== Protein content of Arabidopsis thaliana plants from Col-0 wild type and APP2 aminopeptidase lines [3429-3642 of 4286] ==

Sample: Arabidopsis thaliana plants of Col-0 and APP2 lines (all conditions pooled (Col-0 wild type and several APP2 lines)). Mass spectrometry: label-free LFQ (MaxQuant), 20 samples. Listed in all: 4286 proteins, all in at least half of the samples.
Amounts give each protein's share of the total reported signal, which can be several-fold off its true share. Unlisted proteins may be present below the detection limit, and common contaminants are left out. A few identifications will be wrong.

rank,symbol,accession,protein_name,amount (ppm),seen_in
3429,BSL2/BSL3,Q9SJF0,Serine/threonine-protein phosphatase BSL2,11,20/20
3430,NRPB5A,O81098,DNA-directed RNA polymerases II and IV subunit 5A,11,20/20
3431,ALDH2B7,Q8S528,"Aldehyde dehydrogenase family 2 member B7, mitochondrial",11,17/20
3432,At4g09520,AT4G09520,Uncharacterized protein AT4g09520,11,18/20
3433,PCNA,Q9M7Q7,Proliferating cellular nuclear antigen 1,11,20/20
3434,CCB4,Q6NQK9,"Protein COFACTOR ASSEMBLY OF COMPLEX C SUBUNIT B CCB4, chloroplastic",11,20/20
3435,At3g15410,AT3G15410,Leucine-rich repeat (LRR) family protein,11,20/20
3436,NUDT23,P93740,"Nudix hydrolase 23, chloroplastic",11,14/20
3437,nad4arabC,nad4arabC,,11,14/20
3438,SKIP,O80653,SNW/SKI-interacting protein,11,20/20
3439,At2g25950,AT2G25950,PITH domain protein (DUF1000),11,17/20
3440,At2g25280,AT2G25280,Protein MEMO1,11,18/20
3441,At3g01980,AT3G01980,NAD(P)-binding Rossmann-fold superfamily protein,11,14/20
3442,At5g10050,AT5G10050,3-oxoacyl-[acyl-carrier-protein] reductase,11,20/20
3443,At4g03200,AT4G03200,Uncharacterized protein At4g03200,11,19/20
3444,PAT24,Q52T38,Protein S-acyltransferase 24,11,20/20
3445,MIND1,Q9MBA2,"Septum site-determining protein minD homolog, chloroplastic",11,19/20
3446,At2g32850,AT2G32850,non-specific serine/threonine protein kinase,11,20/20
3447,ABCB26,Q8RY46,"ABC transporter B family member 26, chloroplastic",11,12/20
3448,OTU3,Q8GYW0,OVARIAN TUMOR DOMAIN-containing deubiquitinating enzyme 3,11,17/20
3449,At1g14270,AT1G14270,CAAX amino terminal protease family protein,11,19/20
3450,At1g07830,AT1G07830,Large ribosomal subunit protein uL29m,11,20/20
3451,SNX2A,Q8L5Z7,Sorting nexin 2A,11,20/20
3452,AT3G61540.1_neo1,AT3G61540.1_neo1,prolyl aminopeptidase 2,11,20/20
3453,PTI11,Q8H1G6,PTI1-like tyrosine-protein kinase 1,11,20/20
3454,GLCNAC1PUT1,Q940S3,UDP-N-acetylglucosamine diphosphorylase 1,11,18/20
3455,UXT3,Q8RXL8,UDP-xylose transporter 3,11,17/20
3456,Z-ISO,Q9SAC0,"15-cis-zeta-carotene isomerase, chloroplastic",11,19/20
3457,CYP22,Q9ZVJ4,Peptidyl-prolyl cis-trans isomerase CYP22,11,20/20
3458,TOM2AH1,Q9SVU4,Tetraspanin-20,11,15/20
3459,ACA1,Q37145,Calcium-transporting ATPase 1,11,18/20
3460,AT2G31060,AT2G31060,EMBRYO DEFECTIVE 2785,11,19/20
3461,At4g30620,Q9M098,"Nucleoid-associated protein At4g30620, chloroplastic",11,15/20
3462,UGT71C5,Q9FE68,UDP-glycosyltransferase 71C5,11,15/20
3463,At5g64030,Q8L7V3,Probable methyltransferase PMT26,11,18/20
3464,At1g22510,AT1G22510,E3 ubiquitin-protein ligase RNF170,11,15/20
3465,At1g16810,AT1G16810,(thale cress) hypothetical protein,11,16/20
3466,XTH32,Q9SJL9,Probable xyloglucan endotransglucosylase/hydrolase protein 32,11,19/20
3467,RLK902,Q9LVI6,Probable inactive receptor kinase RLK902,11,19/20
3468,ABCC2,Q6NLC1,"ABC transporter D family member 2, chloroplastic",11,20/20
3469,CYP71B6,O65787,Cytochrome P450 71B6,11,19/20
3470,SAT3,Q39218,"Serine acetyltransferase 3, mitochondrial",11,16/20
3471,TYRAAT2,Q9LMR3,"Arogenate dehydrogenase 2, chloroplastic",11,20/20
3472,At1g64850,AT1G64850,At1g64850/F13O11_15,11,17/20
3473,At5g27290,AT5G27290,Stress regulated protein,11,18/20
3474,ELF5A-1,Q9XI91,Eukaryotic translation initiation factor 5A-1,11,17/20
3475,PPCS1,Q8GXR5,Phosphopantothenate--cysteine ligase 1,11,13/20
3476,At2g38000,AT2G38000,Chaperone protein dnaJ-like protein,11,20/20
3477,TAF15B,Q94KD0,Transcription initiation factor TFIID subunit 15b,11,20/20
3478,CGR3,Q0WPN7,Probable pectin methylesterase CGR3,11,20/20
3479,At2g22400,AT2G22400,Uncharacterized protein At2g22400,11,20/20
3480,SYP122,Q9SVC2,Syntaxin-122,11,18/20
3481,PDL2,Q6QJ72,"Pterin-4-alpha-carbinolamine dehydratase 2, mitochondrial",11,19/20
3482,RPN2B,Q9MAT0,26S proteasome non-ATPase regulatory subunit 1 homolog B,11,20/20
3483,CHY1,Q9LKJ1,3-hydroxyisobutyryl-CoA hydrolase 1,11,18/20
3484,At3g60450,AT3G60450,Phosphoglycerate mutase family protein,11,19/20
3485,RH52,Q9M2F9,DEAD-box ATP-dependent RNA helicase 52,11,20/20
3486,At4g39680,AT4G39680,SAP domain-containing protein,11,20/20
3487,At2g35450,AT2G35450,Uncharacterized protein At2g35450,11,20/20
3488,RPP13L4,Q38834,Disease resistance RPP13-like protein 4,11,20/20
3489,AT4G35490.2,AT4G35490.2,mitochondrial ribosomal protein L11,11,15/20
3490,NPF8.3,P46032,Protein NRT1/ PTR FAMILY 8.3,11,13/20
3491,VIP3,Q9SZQ5,WD repeat-containing protein VIP3,11,15/20
3492,TPLATE,F4J8D3,Protein TPLATE,11,20/20
3493,B''GAMMA/B''BETA,Q8VZQ4,Probable serine/threonine protein phosphatase 2A regulatory subunit B''gamma,11,19/20
3494,TMN7,Q9LIC2,Transmembrane 9 superfamily member 7,11,19/20
3495,DSK2B,Q9SII8,Ubiquitin domain-containing protein DSK2b,11,20/20
3496,At1g43690,AT1G43690,Uncharacterized protein At1g43690,11,20/20
3497,TOM5,Q9SD80,Mitochondrial import receptor subunit TOM5 homolog,11,17/20
3498,VPS45,O49048,Vacuolar protein sorting-associated protein 45 homolog,11,20/20
3499,FAD-OXR,Q9SUC6,Berberine bridge enzyme-like 22,11,18/20
3500,AT5G63040.1_neo1,AT5G63040.1_neo1,,11,20/20
3501,AT5G63050.2,AT5G63050.2,embryo defective 2759,11,16/20
3502,At3g11800,AT3G11800,(thale cress) hypothetical protein,11,18/20
3503,TRM9,Q94A09,tRNA (carboxymethyluridine(34)-5-O)-methyltransferase,11,20/20
3504,At3g08910,AT3G08910,J domain-containing protein,11,16/20
3505,At1g72340,AT1G72340,Translation initiation factor eIF2B subunit alpha,10,20/20
3506,At4g02860,AT4G02860,D-amino acid racemase2,10,15/20
3507,STY8,O22558,Serine/threonine-protein kinase STY8,10,20/20
3508,PMK,Q9C6T1,"Phosphomevalonate kinase, peroxisomal",10,13/20
3509,EIF4B1,Q9LIN5,Eukaryotic translation initiation factor 4B1,10,20/20
3510,RLP54,F4KHA2,Receptor-like protein 54,10,20/20
3511,MES10,Q8S9K8,Methylesterase 10,10,19/20
3512,NUP155,F4HXV6,Nuclear pore complex protein NUP155,10,18/20
3513,SQS1,P53799,Squalene synthase 1,10,15/20
3514,At4g29680,AT4G29680,Alkaline-phosphatase-like family protein,10,18/20
3515,At5g67150,AT5G67150,HXXXD-type acyl-transferase family protein,10,20/20
3516,At4g26650,AT4G26650,HnRNP-like protein,10,16/20
3517,CTPA1,F4KHG6,"Carboxyl-terminal-processing peptidase 1, chloroplastic",10,17/20
3518,FTSHI2,A8MPR5,"Probable inactive ATP-dependent zinc metalloprotease FTSHI 2, chloroplastic",10,20/20
3519,At2g03420,AT2G03420,Uncharacterized protein At2g03420,10,18/20
3520,NPSN11,Q944A9,Novel plant SNARE 11,10,19/20
3521,TET3,Q9M1E7,Tetraspanin-3,10,18/20
3522,At3g14920,AT3G14920,Peptide N-acetyl-beta-D-glucosaminyl asparaginase amidase A N-terminal domain-containing protein,10,20/20
3523,At3g19000,AT3G19000,2-oxoglutarate (2OG) and Fe(II)-dependent oxygenase superfamily protein,10,14/20
3524,At1g36730,Q9C8F1,Probable eukaryotic translation initiation factor 5-1,10,17/20
3525,PRORP1,Q66GI4,"Proteinaceous RNase P 1, chloroplastic/mitochondrial",10,20/20
3526,At5g23400,AT5G23400,(thale cress) hypothetical protein,10,20/20
3527,GYRBC,Q9SS38,"DNA gyrase subunit B, chloroplastic",10,20/20
3528,At5g51830,Q9FLH8,Probable fructokinase-7,10,20/20
3529,PDE338,Q9M9H4,"Protein PIGMENT DEFECTIVE 338, chloroplastic",10,12/20
3530,AGM1,Q9C7F9,Arabinogalactan O-methyltransferase 1,10,19/20
3531,CHI3,Q8VZW3,Probable chalcone--flavanone isomerase 3,10,20/20
3532,At5g52580,AT5G52580,TBC1 domain family member 15,10,17/20
3533,PEX11B,Q9STY0,Peroxisomal membrane protein 11B,10,19/20
3534,NUDT2,Q94B74,Nudix hydrolase 2,10,20/20
3535,DEX1,F4IYM4,Protein DEFECTIVE IN EXINE FORMATION 1,10,16/20
3536,At3g25700,AT3G25700,Eukaryotic aspartyl protease family protein,10,14/20
3537,GPX3,O22850,"Probable glutathione peroxidase 3, mitochondrial",10,13/20
3538,At4g19390,AT4G19390,Uncharacterized protein family (UPF0114),10,13/20
3539,At1g08160,Q8VZ13,Uncharacterized protein At1g08160,10,17/20
3540,At5g67630,AT5G67630,"Reptin, RVB2, RuvBL2, Tip49b",10,20/20
3541,At1g79990,Q9CAA0,Coatomer subunit beta'-1,10,20/20
3542,At1g06550,Q9SHJ8,3-hydroxyisobutyryl-CoA hydrolase-like protein 5,10,17/20
3543,At3g28270,Q9LHD9,UPF0496 protein At3g28270,10,19/20
3544,EIF2A,Q9FE78,Eukaryotic translation initiation factor 2 subunit alpha,10,14/20
3545,At3g07660,AT3G07660,Flocculation protein (DUF1296),10,20/20
3546,FKGP,Q9LNJ9,Bifunctional fucokinase/GDP-fucose pyrophosphorylase,10,18/20
3547,DABB1,Q9SYD8,Stress-response A/B barrel domain-containing protein DABB1,10,18/20
3548,RBP47B',Q8VXZ9,Polyadenylate-binding protein RBP47B',10,20/20
3549,At1g66680,AT1G66680,AR401,10,20/20
3550,COG4,Q8L838,Conserved oligomeric Golgi complex subunit 4,10,18/20
3551,CYP71B34,Q9LIP6,Cytochrome P450 71B34,10,15/20
3552,At5g56590,Q9FJU9,"Glucan endo-1,3-beta-glucosidase 13",10,20/20
3553,At5g47540,Q9FGK3,Putative MO25-like protein At5g47540,9.9,20/20
3554,HIPL2,Q94F08,HIPL2 protein,9.9,16/20
3555,QUA3,Q93W95,Probable pectin methyltransferase QUA3,9.9,19/20
3556,FTSHI1,O22993,"Probable inactive ATP-dependent zinc metalloprotease FTSHI 1, chloroplastic",9.9,20/20
3557,At4g06599,Q8W3M6,Ubiquitin-like domain-containing CTD phosphatase,9.9,16/20
3558,At5g18230,AT5G18230,Uncharacterized protein At5g18230,9.9,19/20
3559,SSL5,Q9CAZ7,Protein STRICTOSIDINE SYNTHASE-LIKE 5,9.9,15/20
3560,APL2,P55230,"Glucose-1-phosphate adenylyltransferase large subunit 2, chloroplastic",9.9,19/20
3561,TIM44-2,Q5XF06,Mitochondrial import inner membrane translocase subunit TIM44-2,9.9,20/20
3562,COX11,Q8GWR0,"Cytochrome c oxidase assembly protein COX11, mitochondrial",9.9,20/20
3563,At5g06220,AT5G06220,Uncharacterized protein At5g06220,9.9,18/20
3564,At3g46630,AT3G46630,Uncharacterized protein,9.8,16/20
3565,ABCG11,Q8RXN0,ABC transporter G family member 11,9.8,17/20
3566,GGP3,Q9M0A5,Gamma-glutamyl peptidase 3,9.8,18/20
3567,At1g59960,AT1G59960,NADP-dependent oxidoreductase domain-containing protein,9.8,20/20
3568,PME51,Q9LXD9,Probable pectinesterase/pectinesterase inhibitor 51,9.8,18/20
3569,At1g13190,AT1G13190,F3F19.21 protein,9.8,19/20
3570,At4g36680,Q9M065,Small ribosomal subunit protein mL103 (rPPR7),9.8,16/20
3571,AT4G01290,AT4G01290,Conserved Binding of eIF4E 1,9.8,16/20
3572,SIRB,Q84JH7,"Sirohydrochlorin ferrochelatase, chloroplastic",9.8,18/20
3573,BSK2,Q9LS26,Serine/threonine-protein kinase BSK2,9.8,12/20
3574,BRR2A,Q9SYP1,DExH-box ATP-dependent RNA helicase DExH12,9.8,20/20
3575,At3g46220,Q9LX73,E3 UFM1-protein ligase 1 homolog,9.8,20/20
3576,CID4,Q94AM9,Polyadenylate-binding protein-interacting protein 4,9.7,20/20
3577,SAR1A,O04834,Small COPII coat GTPase SAR1A,9.7,15/20
3578,TDX,Q8VWG7,TPR repeat-containing thioredoxin TDX,9.7,19/20
3579,MEX1,Q9LF50,"Maltose excess protein 1, chloroplastic",9.7,14/20
3580,At3g58600,AT3G58600,Adaptin ear-binding coat-associated protein 1 NECAP-1,9.7,20/20
3581,MTERF4,Q9ZT96,"Transcription termination factor MTERF4, chloroplastic",9.7,15/20
3582,ERDJ2A,Q0WT48,DnaJ protein ERDJ2A,9.7,14/20
3583,At2g35800,AT2G35800,S-adenosyl methionine transporter-like,9.7,20/20
3584,FHY,Q84MD8,Bifunctional riboflavin kinase/FMN phosphatase,9.7,14/20
3585,NUP93A,O22224,Nuclear pore complex protein NUP93A,9.7,20/20
3586,PEX11E,Q84JW1,Peroxisomal membrane protein 11E,9.7,19/20
3587,CDA1,O65896,Cytidine deaminase 1,9.7,18/20
3588,AT5G49215,AT5G49215,Polygalacturonase Clade F 16,9.7,15/20
3589,At1g73180,AT1G73180,Eukaryotic translation initiation factor 2A,9.7,20/20
3590,At2g39270,Q84JF7,"Probable adenylate kinase 6, chloroplastic",9.7,16/20
3591,AAO,Q8LPL3,L-ascorbate oxidase,9.7,18/20
3592,AGD12,Q9FVJ3,ADP-ribosylation factor GTPase-activating protein AGD12,9.7,19/20
3593,At4g11860,AT4G11860,Uncharacterized protein AT4g11860,9.6,16/20
3594,NDB2,Q94BV7,"External alternative NAD(P)H-ubiquinone oxidoreductase B2, mitochondrial",9.6,18/20
3595,GLP10,Q9M263,Germin-like protein subfamily 2 member 4,9.6,14/20
3596,At2g42770,AT2G42770,Expressed protein,9.6,19/20
3597,AT3G11450.1,AT3G11450.1,"ZUOTIN-RELATED FACTOR 1a, gonidialess A/Zuotin related factor A1",9.6,20/20
3598,BXL5,Q9LJN4,Probable beta-D-xylosidase 5,9.6,20/20
3599,RHM3,Q9LH76,"Trifunctional UDP-glucose 4,6-dehydratase/UDP-4-keto-6-deoxy-D-glucose 3,5-epimerase/UDP-4-keto-L-rhamnose-reductase RHM3",9.6,15/20
3600,At2g35820,AT2G35820,Uncharacterized protein At2g35820,9.6,20/20
3601,AT4G21445.1,AT4G21445.1,CHLORORESPIRATORY REDUCTION 9,9.6,12/20
3602,At1g07360,Q9LNV5,Zinc finger CCCH domain-containing protein 4,9.5,19/20
3603,GALAK,Q8VYG2,Galacturonokinase,9.5,17/20
3604,At4g11790,AT4G11790,Uncharacterized protein AT4g11790,9.5,18/20
3605,At2g45180,AT2G45180,At2g45180,9.5,14/20
3606,DGK5,Q9C5E5,Diacylglycerol kinase 5,9.5,15/20
3607,TON1A,Q9FQ25,Protein TONNEAU 1a,9.5,20/20
3608,ADT6,Q9SGD6,"Arogenate dehydratase/prephenate dehydratase 6, chloroplastic",9.5,17/20
3609,FATA2,Q9SV64,"Oleoyl-acyl carrier protein thioesterase 2, chloroplastic",9.5,19/20
3610,AT3G56630.1_neo1,AT3G56630.1_neo1,"cytochrome P450, family 94, subfamily D, polypeptide 2",9.5,18/20
3611,GC5,Q0WVL7,Golgin candidate 5,9.5,14/20
3612,CCS1,Q9XIA4,"Cytochrome c biogenesis protein CCS1, chloroplastic",9.5,16/20
3613,RD19A,P43296,Cysteine protease RD19A,9.5,18/20
3614,TOM20-3,P82874,Mitochondrial import receptor subunit TOM20-3,9.5,20/20
3615,AT1G66520,AT1G66520,pigment defective 194,9.5,10/20
3616,At3g09350,AT3G09350,Fes1A,9.4,20/20
3617,NLP2,Q94JV5,"Deaminated glutathione amidase, chloroplastic/cytosolic",9.4,15/20
3618,AT5G35430.1,AT5G35430.1,,9.4,20/20
3619,At4g26210,AT4G26210,Copia-like retroelement pol polyprotein,9.4,17/20
3620,At3g62240,AT3G62240,Putative zinc-finger protein,9.4,20/20
3621,ACA2,O81108,"Calcium-transporting ATPase 2, plasma membrane-type",9.4,18/20
3622,TATB,Q9XH75,"Sec-independent protein translocase protein TATB, chloroplastic",9.4,13/20
3623,ERF1-1,Q39097,Eukaryotic peptide chain release factor subunit 1-1,9.4,16/20
3624,FPGS2,F4J2K2,Folylpolyglutamate synthase,9.4,17/20
3625,OEP61,B7ZWR6,Outer envelope protein 61,9.4,20/20
3626,VRN1,Q8L3W1,B3 domain-containing transcription factor VRN1,9.4,20/20
3627,RNC1,Q9SZV0,"Ribonuclease III domain-containing protein RNC1, chloroplastic",9.4,17/20
3628,At3g16220,AT3G16220,Uncharacterized protein At3g16220,9.3,20/20
3629,CM2,Q9S7H4,Chorismate mutase 2,9.3,17/20
3630,MOS1,Q9SB63,Protein MODIFIER OF SNC1 1,9.3,18/20
3631,MOR1,Q94FN2,Protein MOR1,9.3,14/20
3632,PME61,Q9FK05,Probable pectinesterase/pectinesterase inhibitor 61,9.3,11/20
3633,At3g52760,AT3G52760,Protein YIP,9.3,14/20
3634,At5g52190,AT5G52190,At5g52190,9.3,17/20
3635,RH53,Q9LUW5,"DEAD-box ATP-dependent RNA helicase 53, mitochondrial",9.3,20/20
3636,PTAC7,Q8VZV9,Protein PLASTID TRANSCRIPTIONALLY ACTIVE 7,9.3,17/20
3637,QUA2,Q9C9Q8,Probable pectin methyltransferase QUA2,9.3,20/20
3638,TAAC,Q9M024,"Thylakoid ADP,ATP carrier protein, chloroplastic",9.2,16/20
3639,At3g19508,Q1G3M2,LYR motif-containing protein At3g19508,9.2,11/20
3640,At2g38480,Q8LE26,CASP-like protein 4B1,9.2,20/20
3641,LCB2a,Q9LSZ9,Long chain base biosynthesis protein 2a,9.2,13/20
3642,At1g52600,AT1G52600,Signal peptidase complex catalytic subunit SEC11,9.2,12/20